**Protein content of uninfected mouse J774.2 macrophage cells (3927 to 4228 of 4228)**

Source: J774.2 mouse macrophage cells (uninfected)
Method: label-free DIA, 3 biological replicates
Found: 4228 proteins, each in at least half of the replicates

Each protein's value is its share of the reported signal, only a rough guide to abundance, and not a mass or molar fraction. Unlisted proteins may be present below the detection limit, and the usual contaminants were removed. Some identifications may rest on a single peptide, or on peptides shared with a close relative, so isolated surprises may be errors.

| gene name | protein name | share (ppm) | detected in |
| --- | --- | --- | --- |
| Parl | Presenilin-associated rhomboid-like protein, mitochondrial | 7.9 | 3/3 |
| Ncaph2 | Condensin-2 complex subunit H2 | 7.9 | 3/3 |
| Mtmr14 | Phosphatidylinositol-3,5-bisphosphate 3-phosphatase MTMR14 | 7.9 | 3/3 |
| Samd9l | Sterile alpha motif domain-containing protein 9-like | 7.8 | 3/3 |
| Rock1 | Rho-associated protein kinase 1 | 7.8 | 3/3 |
| Kcnj2 | Inward rectifier potassium channel 2 | 7.8 | 3/3 |
| Spg7 | Mitochondrial inner membrane m-AAA protease component paraplegin | 7.8 | 3/3 |
| Bag4 | BAG family molecular chaperone regulator 4 | 7.7 | 3/3 |
| Coa5 | Cytochrome c oxidase assembly factor 5 | 7.7 | 3/3 |
| Q8C708 | Transmembrane protein C16orf54 homolog | 7.7 | 3/3 |
| Guf1 | Translation factor Guf1, mitochondrial | 7.7 | 3/3 |
| Ankrd28 | Serine/threonine-protein phosphatase 6 regulatory ankyrin repeat subunit A | 7.7 | 3/3 |
| Cdc20 | Cell division cycle protein 20 homolog | 7.6 | 3/3 |
| Maea | E3 ubiquitin-protein transferase MAEA | 7.6 | 3/3 |
| Tubgcp2 | Gamma-tubulin complex component 2 | 7.5 | 3/3 |
| Brd8 | Bromodomain-containing protein 8 | 7.5 | 3/3 |
| Gbe1 | 1,4-alpha-glucan-branching enzyme | 7.5 | 3/3 |
| Dhx8 | ATP-dependent RNA helicase DHX8 | 7.5 | 3/3 |
| Polr3d | DNA-directed RNA polymerase III subunit RPC4 | 7.5 | 3/3 |
| Tmem30a | Cell cycle control protein 50A | 7.5 | 2/3 |
| Ogfod1 | Prolyl 3-hydroxylase OGFOD1 | 7.4 | 3/3 |
| Fuca1 | Tissue alpha-L-fucosidase | 7.4 | 3/3 |
| Rmdn3 | Regulator of microtubule dynamics protein 3 | 7.4 | 3/3 |
| Mrps12 | Small ribosomal subunit protein uS12m | 7.3 | 3/3 |
| Elp3 | Elongator complex protein 3 | 7.3 | 3/3 |
| Laptm5 | Lysosomal-associated transmembrane protein 5 | 7.3 | 3/3 |
| Rhob | Rho-related GTP-binding protein RhoB | 7.3 | 3/3 |
| Gid4 | Glucose-induced degradation protein 4 homolog | 7.3 | 3/3 |
| Ecd | Protein ecdysoneless homolog | 7.2 | 3/3 |
| Itpr1 | Inositol 1,4,5-trisphosphate-gated calcium channel ITPR1 | 7.2 | 3/3 |
| Crot | Peroxisomal carnitine O-octanoyltransferase | 7.2 | 3/3 |
| Dcun1d5 | DCN1-like protein 5 | 7.2 | 3/3 |
| Calcoco1 | Calcium-binding and coiled-coil domain-containing protein 1 | 7.1 | 3/3 |
| Tbcel | Tubulin-specific chaperone cofactor E-like protein | 7.1 | 3/3 |
| Dsn1 | Kinetochore-associated protein DSN1 homolog | 7.1 | 3/3 |
| Txnrd2 | Thioredoxin reductase 2, mitochondrial | 7.1 | 3/3 |
| Lrrc41 | Leucine-rich repeat-containing protein 41 | 7.1 | 3/3 |
| Ddx10 | Probable ATP-dependent RNA helicase DDX10 | 7.1 | 3/3 |
| Rab7b | Ras-related protein Rab-7b | 7.1 | 3/3 |
| Tlr3 | Toll-like receptor 3 | 7 | 3/3 |
| Lamc1 | Laminin subunit gamma-1 | 7 | 3/3 |
| Cds2 | Phosphatidate cytidylyltransferase 2 | 6.9 | 3/3 |
| Scrib | Protein scribble homolog | 6.9 | 3/3 |
| Ercc1 | DNA excision repair protein ERCC-1 | 6.9 | 3/3 |
| Cog5 | Conserved oligomeric Golgi complex subunit 5 | 6.9 | 3/3 |
| Trim56 | E3 ubiquitin-protein ligase TRIM56 | 6.9 | 3/3 |
| Yeats4 | YEATS domain-containing protein 4 | 6.9 | 3/3 |
| Mtr | Methionine synthase | 6.9 | 3/3 |
| Uxs1 | UDP-glucuronic acid decarboxylase 1 | 6.9 | 3/3 |
| Rimoc1 | RAB7A-interacting MON1-CCZ1 complex subunit 1 | 6.8 | 3/3 |
| Mrpl28 | Large ribosomal subunit protein bL28m | 6.8 | 3/3 |
| Arfgap3 | ADP-ribosylation factor GTPase-activating protein 3 | 6.8 | 3/3 |
| Ciao3 | Cytosolic iron-sulfur assembly component 3 | 6.8 | 3/3 |
| Nr2c2ap | Nuclear receptor 2C2-associated protein | 6.8 | 3/3 |
| Slc1a4 | Neutral amino acid transporter A | 6.8 | 3/3 |
| Zc3h13 | Zinc finger CCCH domain-containing protein 13 | 6.7 | 3/3 |
| Orc3 | Origin recognition complex subunit 3 | 6.7 | 3/3 |
| Coq5 | 2-methoxy-6-polyprenyl-1,4-benzoquinol methylase, mitochondrial | 6.7 | 3/3 |
| Mdc1 | Mediator of DNA damage checkpoint protein 1 | 6.7 | 3/3 |
| Exoc7 | Exocyst complex component 7 | 6.7 | 3/3 |
| Coq9 | Ubiquinone biosynthesis protein COQ9, mitochondrial | 6.7 | 3/3 |
| Trim32 | E3 ubiquitin-protein ligase TRIM32 | 6.6 | 3/3 |
| Rin3 | Ras and Rab interactor 3 | 6.6 | 3/3 |
| Abcg1 | ATP-binding cassette sub-family G member 1 | 6.6 | 3/3 |
| Impact | Protein IMPACT | 6.6 | 3/3 |
| Hmgn1 | Non-histone chromosomal protein HMG-14 | 6.6 | 2/3 |
| Trrap | Transformation/transcription domain-associated protein | 6.6 | 3/3 |
| Oasl1 | 2'-5'-oligoadenylate synthase-like protein 1 | 6.6 | 3/3 |
| Xpo6 | Exportin-6 | 6.6 | 3/3 |
| Sbf1 | Myotubularin-related protein 5 | 6.5 | 3/3 |
| Mff | Mitochondrial fission factor | 6.5 | 3/3 |
| Trim30a | Tripartite motif-containing protein 30A | 6.5 | 3/3 |
| Usp48 | Ubiquitin carboxyl-terminal hydrolase 48 | 6.5 | 3/3 |
| Erlec1 | Endoplasmic reticulum lectin 1 | 6.4 | 3/3 |
| Znf598 | E3 ubiquitin-protein ligase ZNF598 | 6.4 | 3/3 |
| Pex12 | Peroxisome assembly protein 12 | 6.4 | 3/3 |
| Clec4d | C-type lectin domain family 4 member D | 6.3 | 3/3 |
| Ibtk | Inhibitor of Bruton tyrosine kinase | 6.3 | 3/3 |
| Vma12 | Vacuolar ATPase assembly protein VMA12 | 6.3 | 3/3 |
| Pdlim4 | PDZ and LIM domain protein 4 | 6.3 | 3/3 |
| Akt2 | RAC-beta serine/threonine-protein kinase | 6.3 | 3/3 |
| Cdc42bpb | Serine/threonine-protein kinase MRCK beta | 6.3 | 3/3 |
| Ptpro | Receptor-type tyrosine-protein phosphatase O | 6.3 | 3/3 |
| Rsrc2 | Arginine/serine-rich coiled-coil protein 2 | 6.2 | 3/3 |
| Gps2 | G protein pathway suppressor 2 | 6.2 | 3/3 |
| Dmxl1 | DmX-like protein 1 | 6.2 | 3/3 |
| Fes | Tyrosine-protein kinase Fes/Fps | 6.2 | 3/3 |
| Inip | SOSS complex subunit C | 6.2 | 3/3 |
| Brd3 | Bromodomain-containing protein 3 | 6.1 | 3/3 |
| Smad4 | Mothers against decapentaplegic homolog 4 | 6.1 | 3/3 |
| Samtor | S-adenosylmethionine sensor upstream of mTORC1 | 6 | 3/3 |
| Med1 | Mediator of RNA polymerase II transcription subunit 1 | 6 | 3/3 |
| Ncor1 | Nuclear receptor corepressor 1 | 6 | 3/3 |
| Snap47 | Synaptosomal-associated protein 47 | 6 | 3/3 |
| Hint3 | Adenosine 5'-monophosphoramidase HINT3 | 6 | 3/3 |
| Rnf181 | E3 ubiquitin-protein ligase RNF181 | 6 | 3/3 |
| Vkorc1l1 | Vitamin K epoxide reductase complex subunit 1-like protein 1 | 5.9 | 3/3 |
| Gcdh | Glutaryl-CoA dehydrogenase, mitochondrial | 5.9 | 3/3 |
| Ddx51 | ATP-dependent RNA helicase DDX51 | 5.8 | 3/3 |
| Cpeb4 | Cytoplasmic polyadenylation element-binding protein 4 | 5.8 | 3/3 |
| Tmco6 | Transmembrane and coiled-coil domain-containing protein 6 | 5.8 | 3/3 |
| Q8K207 | Uncharacterized protein C1orf21 homolog | 5.8 | 3/3 |
| H2ac20/Hist2h2aa1 | Histone H2A type 2-C | 5.7 | 3/3 |
| Surf2 | Surfeit locus protein 2 | 5.7 | 3/3 |
| Maip1 | m-AAA protease-interacting protein 1, mitochondrial | 5.7 | 3/3 |
| Rbm45 | RNA-binding protein 45 | 5.7 | 3/3 |
| Abhd10 | Palmitoyl-protein thioesterase ABHD10, mitochondrial | 5.7 | 3/3 |
| Sgf29 | SAGA-associated factor 29 | 5.7 | 3/3 |
| Elp6 | Elongator complex protein 6 | 5.7 | 3/3 |
| Becn1 | Beclin-1 | 5.6 | 3/3 |
| Gmnn | Geminin | 5.6 | 3/3 |
| Taf6 | Transcription initiation factor TFIID subunit 6 | 5.6 | 3/3 |
| Syne3 | Nesprin-3 | 5.5 | 3/3 |
| Ints4 | Integrator complex subunit 4 | 5.5 | 3/3 |
| Ppip5k2 | Inositol hexakisphosphate and diphosphoinositol-pentakisphosphate kinase 2 | 5.5 | 3/3 |
| Med8 | Mediator of RNA polymerase II transcription subunit 8 | 5.5 | 3/3 |
| Mnat1 | CDK-activating kinase assembly factor MAT1 | 5.5 | 3/3 |
| Ap5b1 | AP-5 complex subunit beta-1 | 5.5 | 3/3 |
| Nepro | Nucleolus and neural progenitor protein | 5.4 | 3/3 |
| Pcbd2 | Pterin-4-alpha-carbinolamine dehydratase 2 | 5.4 | 3/3 |
| Nsmce3 | Non-structural maintenance of chromosomes element 3 homolog | 5.4 | 3/3 |
| Pogz | Pogo transposable element with ZNF domain | 5.3 | 3/3 |
| Cfap20 | Cilia- and flagella-associated protein 20 | 5.3 | 3/3 |
| Pex39 | Peroxisomal biogenesis factor 39 | 5.3 | 3/3 |
| Stn1 | CST complex subunit STN1 | 5.3 | 3/3 |
| Tfb1m | Dimethyladenosine transferase 1, mitochondrial | 5.3 | 3/3 |
| Armcx3 | Armadillo repeat-containing X-linked protein 3 | 5.3 | 3/3 |
| Hck | Tyrosine-protein kinase HCK | 5.2 | 3/3 |
| Fndc3a | Fibronectin type-III domain-containing protein 3A | 5.2 | 3/3 |
| Reps1 | RalBP1-associated Eps domain-containing protein 1 | 5.2 | 3/3 |
| Aen | Apoptosis-enhancing nuclease | 5.2 | 3/3 |
| Gstcd | Glutathione S-transferase C-terminal domain-containing protein | 5.2 | 3/3 |
| Pi4ka | Phosphatidylinositol 4-kinase alpha | 5.2 | 3/3 |
| Rnf149 | E3 ubiquitin-protein ligase RNF149 | 5.2 | 3/3 |
| Ifit1 | Antiviral innate immune response effector IFIT1 | 5.2 | 3/3 |
| Tom1l2 | TOM1-like protein 2 | 5.1 | 3/3 |
| Dnajc16 | DnaJ homolog subfamily C member 16 | 5.1 | 3/3 |
| Adgrl2 | Adhesion G protein-coupled receptor L2 | 5.1 | 3/3 |
| Chtf18 | Chromosome transmission fidelity protein 18 homolog | 5.1 | 3/3 |
| Q8BGC1 | UPF0489 protein C5orf22 homolog | 5.1 | 3/3 |
| Maz | Myc-associated zinc finger protein | 5.1 | 3/3 |
| Flad1 | FAD synthase | 5.1 | 3/3 |
| Ggact | Gamma-glutamylaminecyclotransferase | 5 | 3/3 |
| Pole | DNA polymerase epsilon catalytic subunit A | 5 | 3/3 |
| Plpp1 | Phospholipid phosphatase 1 | 5 | 3/3 |
| Acad10 | Acyl-CoA dehydrogenase family member 10 | 4.9 | 3/3 |
| Micos10 | MICOS complex subunit Mic10 | 4.8 | 3/3 |
| Ehmt2 | Histone-lysine N-methyltransferase EHMT2 | 4.8 | 3/3 |
| Ikzf5 | Zinc finger protein Pegasus | 4.8 | 3/3 |
| Cetn3 | Centrin-3 | 4.8 | 3/3 |
| Gaa | Lysosomal alpha-glucosidase | 4.8 | 3/3 |
| Cd151 | CD151 antigen | 4.8 | 3/3 |
| Galnt1 | Polypeptide N-acetylgalactosaminyltransferase 1 | 4.8 | 3/3 |
| Cnot11 | CCR4-NOT transcription complex subunit 11 | 4.7 | 3/3 |
| Akap8l | A-kinase anchor protein 8-like | 4.7 | 3/3 |
| Gpalpp1 | GPALPP motifs-containing protein 1 | 4.7 | 3/3 |
| Mpc1 | Mitochondrial pyruvate carrier 1 | 4.7 | 3/3 |
| Zfand6 | AN1-type zinc finger protein 6 | 4.7 | 3/3 |
| Nsun5 | 28S rRNA (cytosine-C(5))-methyltransferase | 4.7 | 3/3 |
| Cxxc1 | CXXC-type zinc finger protein 1 | 4.7 | 3/3 |
| Asb6 | Ankyrin repeat and SOCS box protein 6 | 4.7 | 2/3 |
| Cdk7 | Cyclin-dependent kinase 7 | 4.6 | 3/3 |
| Cwc22 | Pre-mRNA-splicing factor CWC22 homolog | 4.6 | 3/3 |
| Acer3 | Alkaline ceramidase 3 | 4.6 | 3/3 |
| Nudt19 | Acyl-coenzyme A diphosphatase NUDT19 | 4.6 | 3/3 |
| Med24 | Mediator of RNA polymerase II transcription subunit 24 | 4.6 | 3/3 |
| Tada1 | Transcriptional adapter 1 | 4.5 | 3/3 |
| Ints2 | Integrator complex subunit 2 | 4.5 | 3/3 |
| Ferry3 | FERRY endosomal RAB5 effector complex subunit 3 | 4.5 | 2/3 |
| Zfx | Zinc finger X-chromosomal protein | 4.5 | 3/3 |
| Xpnpep3 | Xaa-Pro aminopeptidase 3 | 4.5 | 3/3 |
| Golm1 | Golgi membrane protein 1 | 4.5 | 3/3 |
| Knop1 | Lysine-rich nucleolar protein 1 | 4.4 | 3/3 |
| Tbce | Tubulin-specific chaperone E | 4.4 | 3/3 |
| Pinx1 | PIN2/TERF1-interacting telomerase inhibitor 1 | 4.4 | 3/3 |
| Kdm2a | Lysine-specific demethylase 2A | 4.4 | 3/3 |
| Cert1 | Ceramide transfer protein | 4.4 | 3/3 |
| Nedd1 | Protein NEDD1 | 4.4 | 3/3 |
| Msrb2 | Methionine-R-sulfoxide reductase B2, mitochondrial | 4.4 | 3/3 |
| Nr3c1 | Glucocorticoid receptor | 4.3 | 3/3 |
| Tti1 | TELO2-interacting protein 1 homolog | 4.3 | 3/3 |
| Mocos | Molybdenum cofactor sulfurase | 4.3 | 3/3 |
| Mtpap | Poly(A) RNA polymerase, mitochondrial | 4.3 | 2/3 |
| Micu2 | Calcium uptake protein 2, mitochondrial | 4.2 | 3/3 |
| Smim11 | Small integral membrane protein 11 | 4.2 | 3/3 |
| Micu1 | Calcium uptake protein 1, mitochondrial | 4.2 | 3/3 |
| Rnpc3 | RNA-binding region-containing protein 3 | 4.2 | 3/3 |
| Stim1 | Stromal interaction molecule 1 | 4.2 | 3/3 |
| Entpd5 | Ectonucleoside triphosphate diphosphohydrolase 5 | 4.1 | 3/3 |
| Herc6 | E3 ISG15--protein ligase Herc6 | 4.1 | 3/3 |
| Ubr7 | Putative E3 ubiquitin-protein ligase UBR7 | 4.1 | 2/3 |
| Pde2a | cGMP-dependent 3',5'-cyclic phosphodiesterase | 4.1 | 3/3 |
| Bach1 | Transcription regulator protein BACH1 | 4.1 | 3/3 |
| Kif14 | Kinesin-like protein KIF14 | 4.1 | 3/3 |
| Usp18 | Ubl carboxyl-terminal hydrolase 18 | 4.1 | 3/3 |
| Acod1 | Cis-aconitate decarboxylase | 4.1 | 3/3 |
| Dhrsx | Polyprenol dehydrogenase | 4.1 | 3/3 |
| Rnasel | 2-5A-dependent ribonuclease | 4 | 3/3 |
| Mtnd4 | NADH-ubiquinone oxidoreductase chain 4 | 4 | 3/3 |
| Ppp2r5e | Serine/threonine-protein phosphatase 2A 56 kDa regulatory subunit epsilon isoform | 3.9 | 3/3 |
| Ccnk | Cyclin-K | 3.9 | 3/3 |
| Tbck | TBC domain-containing protein kinase-like protein | 3.9 | 3/3 |
| Malsu1 | Mitochondrial assembly of ribosomal large subunit protein 1 | 3.9 | 3/3 |
| Pnpla6 | Patatin-like phospholipase domain-containing protein 6 | 3.9 | 3/3 |
| Rabepk | Rab9 effector protein with kelch motifs | 3.9 | 3/3 |
| Cnot2 | CCR4-NOT transcription complex subunit 2 | 3.8 | 2/3 |
| Arhgap18 | Rho GTPase-activating protein 18 | 3.8 | 3/3 |
| Mtor | Serine/threonine-protein kinase mTOR | 3.8 | 3/3 |
| Gnl3l | Guanine nucleotide-binding protein-like 3-like protein | 3.8 | 3/3 |
| Scfd2 | Sec1 family domain-containing protein 2 | 3.7 | 3/3 |
| Lacc1 | Purine nucleoside phosphorylase LACC1 | 3.7 | 3/3 |
| Coa7 | Cytochrome c oxidase assembly factor 7 | 3.7 | 3/3 |
| Tp53bp1 | TP53-binding protein 1 | 3.7 | 3/3 |
| Bloc1s6 | Biogenesis of lysosome-related organelles complex 1 subunit 6 | 3.7 | 3/3 |
| Eef2k | Eukaryotic elongation factor 2 kinase | 3.5 | 2/3 |
| Ss18 | Protein SSXT | 3.5 | 3/3 |
| Mboat7 | Membrane-bound acylglycerophosphatidylinositol O-acyltransferase MBOAT7 | 3.5 | 3/3 |
| Cdca2 | Cell division cycle-associated protein 2 | 3.4 | 3/3 |
| Nsmce1 | Non-structural maintenance of chromosomes element 1 homolog | 3.4 | 3/3 |
| Ccny | Cyclin-Y | 3.4 | 3/3 |
| Lrrc8d | Volume-regulated anion channel subunit LRRC8D | 3.3 | 2/3 |
| Znf280c | Zinc finger protein 280C | 3.3 | 3/3 |
| Espl1 | Separin | 3.3 | 3/3 |
| Abcb10 | ATP-binding cassette sub-family B member 10, mitochondrial | 3.2 | 3/3 |
| Colec12 | Collectin-12 | 3.2 | 3/3 |
| Fntb | Protein farnesyltransferase subunit beta | 3.2 | 3/3 |
| Dcxr | L-xylulose reductase | 3.2 | 3/3 |
| Surf1 | Surfeit locus protein 1 | 3.1 | 3/3 |
| Atr | Serine/threonine-protein kinase ATR | 3.1 | 3/3 |
| Vps37a | Vacuolar protein sorting-associated protein 37A | 3.1 | 3/3 |
| Pgm2l1 | Glucose 1,6-bisphosphate synthase | 3.1 | 3/3 |
| Csf2ra | Granulocyte-macrophage colony-stimulating factor receptor subunit alpha | 3 | 3/3 |
| Spout1 | 28S rRNA (uridine-N(3))-methyltransferase | 3 | 3/3 |
| Spag5 | Sperm-associated antigen 5 | 2.9 | 3/3 |
| Arl6 | ADP-ribosylation factor-like protein 6 | 2.9 | 3/3 |
| Dnase1l1 | Deoxyribonuclease-1-like 1 | 2.9 | 3/3 |
| Rundc3b | RUN domain-containing protein 3B | 2.9 | 3/3 |
| Nfat5 | Nuclear factor of activated T-cells 5 | 2.8 | 3/3 |
| Nbr1 | Next to BRCA1 gene 1 protein | 2.8 | 3/3 |
| Rbbp6 | E3 ubiquitin-protein ligase RBBP6 | 2.8 | 3/3 |
| Ifit2 | Interferon-induced protein with tetratricopeptide repeats 2 | 2.8 | 3/3 |
| Fastkd2 | FAST kinase domain-containing protein 2, mitochondrial | 2.8 | 3/3 |
| Tbc1d24 | TBC1 domain family member 24 | 2.8 | 3/3 |
| Mgme1 | Mitochondrial genome maintenance exonuclease 1 | 2.7 | 2/3 |
| Ifi202 | Interferon-activable protein 202 | 2.7 | 3/3 |
| Klhl22 | Kelch-like protein 22 | 2.7 | 3/3 |
| Aasdhppt | L-aminoadipate-semialdehyde dehydrogenase-phosphopantetheinyl transferase | 2.7 | 3/3 |
| Cdca3 | Cell division cycle-associated protein 3 | 2.5 | 3/3 |
| Klc2 | Kinesin light chain 2 | 2.5 | 3/3 |
| Snapin | SNARE-associated protein Snapin | 2.4 | 3/3 |
| Fez2 | Fasciculation and elongation protein zeta-2 | 2.3 | 3/3 |
| Appbp2 | Amyloid protein-binding protein 2 | 2.3 | 3/3 |
| Nckipsd | NCK-interacting protein with SH3 domain | 2.3 | 3/3 |
| Brpf1 | Peregrin | 2.3 | 3/3 |
| Herpud1 | Homocysteine-responsive endoplasmic reticulum-resident ubiquitin-like domain member 1 protein | 2.3 | 3/3 |
| Heatr6 | HEAT repeat-containing protein 6 | 2.1 | 3/3 |
| Tet2 | Methylcytosine dioxygenase TET2 | 2.1 | 3/3 |
| Cxcr4 | C-X-C chemokine receptor type 4 | 2 | 3/3 |
| Adcy7 | Adenylate cyclase type 7 | 2 | 3/3 |
| Taf5 | Transcription initiation factor TFIID subunit 5 | 1.9 | 3/3 |
| Scoc | Short coiled-coil protein | 1.9 | 3/3 |
| Il1rn | Interleukin-1 receptor antagonist protein | 1.9 | 3/3 |
| Usp45 | Ubiquitin carboxyl-terminal hydrolase 45 | 1.9 | 3/3 |
| Aida | Axin interactor, dorsalization-associated protein | 1.8 | 3/3 |
| Dcaf5 | DDB1- and CUL4-associated factor 5 | 1.8 | 3/3 |
| Rilpl2 | RILP-like protein 2 | 1.7 | 3/3 |
| Ntan1 | Protein N-terminal asparagine amidohydrolase | 1.7 | 3/3 |
| Sgk3 | Serine/threonine-protein kinase Sgk3 | 1.7 | 3/3 |
| Haus3 | HAUS augmin-like complex subunit 3 | 1.6 | 2/3 |
| Rgs19 | Regulator of G-protein signaling 19 | 1.6 | 3/3 |
| Irak2 | Interleukin-1 receptor-associated kinase-like 2 | 1.6 | 3/3 |
| Angel2 | Protein angel homolog 2 | 1.6 | 2/3 |
| Ythdc2 | 3'-5' RNA helicase YTHDC2 | 1.6 | 3/3 |
| Phf11a | PHD finger protein 11A | 1.5 | 2/3 |
| Ascc2 | Activating signal cointegrator 1 complex subunit 2 | 1.5 | 3/3 |
| Gpatch8 | G patch domain-containing protein 8 | 1.4 | 3/3 |
| Psme4 | Proteasome activator complex subunit 4 | 1.4 | 2/3 |
| Cenpe | Centromere-associated protein E | 1.4 | 3/3 |
| Anapc5 | Anaphase-promoting complex subunit 5 | 1.4 | 3/3 |
| Galnt4 | Polypeptide N-acetylgalactosaminyltransferase 4 | 1.4 | 3/3 |
| Vrk3 | Serine/threonine-protein kinase VRK3 | 1.4 | 3/3 |
| Mmp12 | Macrophage metalloelastase | 1.3 | 3/3 |
| Wdr7 | WD repeat-containing protein 7 | 1.2 | 3/3 |
| Ddx11 | ATP-dependent DNA helicase DDX11 | 1.2 | 3/3 |
| Utp14b | U3 small nucleolar RNA-associated protein 14 homolog B | 1.2 | 2/3 |
| Slc33a1 | Acetyl-coenzyme A transporter 1 | 1.2 | 2/3 |
| Atg16l1 | Autophagy-related protein 16-1 | 1.2 | 3/3 |
| Trpc4ap | Short transient receptor potential channel 4-associated protein | 1.1 | 3/3 |
| Tnfaip2 | Tumor necrosis factor alpha-induced protein 2 | 1 | 3/3 |
| Zfand2b | AN1-type zinc finger protein 2B | 0.95 | 2/3 |
| Med23 | Mediator of RNA polymerase II transcription subunit 23 | 0.93 | 3/3 |
| Kansl1 | KAT8 regulatory NSL complex subunit 1 | 0.89 | 2/3 |
| Rab20 | Ras-related protein Rab-20 | 0.88 | 2/3 |
| E2f3 | Transcription factor E2F3 | 0.8 | 3/3 |
| Phf20l1 | PHD finger protein 20-like protein 1 | 0.79 | 3/3 |
| Zbtb7a | Zinc finger and BTB domain-containing protein 7A | 0.67 | 3/3 |
| Ypel5 | Protein yippee-like 5 | 0.63 | 3/3 |
| Dennd1b | DENN domain-containing protein 1B | 0.62 | 2/3 |
| ptchd1 | Patched domain-containing protein 1 | 0.55 | 3/3 |
| Fndc3b | Fibronectin type III domain-containing protein 3B | 0.43 | 2/3 |
| Ebpl | Emopamil-binding protein-like | 0.36 | 3/3 |
| Ascc3 | Activating signal cointegrator 1 complex subunit 3 | 0.35 | 3/3 |